# Os12g0234800 (Urease), Oryza sativa [B9GCH9]

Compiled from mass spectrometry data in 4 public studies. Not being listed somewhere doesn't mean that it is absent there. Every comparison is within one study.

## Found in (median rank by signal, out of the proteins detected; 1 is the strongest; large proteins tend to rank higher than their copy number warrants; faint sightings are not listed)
- seed  #1100 of 6000 (1 study)
- leaf  #1600 of 7500 (3 studies, 630 to 4000)
- shoot  #3000 of 4300 (1 study)

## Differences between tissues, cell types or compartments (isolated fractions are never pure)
- seed vs leaf, in Oryza sativa: 1.7-fold lower (n=3)